glvR (HTH-type transcriptional regulator GlvR), Bacillus subtilis

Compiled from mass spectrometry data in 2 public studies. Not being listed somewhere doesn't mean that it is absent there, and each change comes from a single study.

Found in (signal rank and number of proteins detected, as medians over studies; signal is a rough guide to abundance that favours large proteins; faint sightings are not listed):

spores and germinating cells: #420 of 1500 (1 study)
pellicle biofilm: #1700 of 2500 (1 study)

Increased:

pellicle biofilm of Bacillus subtilis NCIB 3610 | 32 h vs 8 h of biofilm growth | 1.6-fold (n=3)